Title: Armadillo repeat-containing X-linked protein 3 (ARMCX3), Bos taurus

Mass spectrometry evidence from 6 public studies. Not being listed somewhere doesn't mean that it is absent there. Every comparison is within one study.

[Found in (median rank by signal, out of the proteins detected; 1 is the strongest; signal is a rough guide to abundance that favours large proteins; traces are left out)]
  myoblasts	no. 1100 of 4800 (1 study)
  submandibular gland	no. 1100 of 3100 (1 study)
  kidney	no. 2000 of 5200 (1 study)
  granulosa cells	no. 2200 of 4100 (1 study)
  anterior pituitary	no. 2300 of 3800 (1 study)
  arcuate nucleus	no. 3000 of 4300 (1 study)